== CTHT_0038920, Dynein heavy chain, cytoplasmic in Chaetomium thermophilum ==

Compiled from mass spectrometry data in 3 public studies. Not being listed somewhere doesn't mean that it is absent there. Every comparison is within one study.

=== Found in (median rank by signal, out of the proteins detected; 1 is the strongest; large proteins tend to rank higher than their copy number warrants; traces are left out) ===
mycelium — #590 of 3700 (1 study)
cultured cells — #880 of 5000 (1 study)

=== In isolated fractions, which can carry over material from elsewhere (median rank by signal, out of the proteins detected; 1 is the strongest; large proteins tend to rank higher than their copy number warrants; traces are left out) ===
cultured cells, high-molecular-weight SEC fractions — #620 of 3000 (1 study)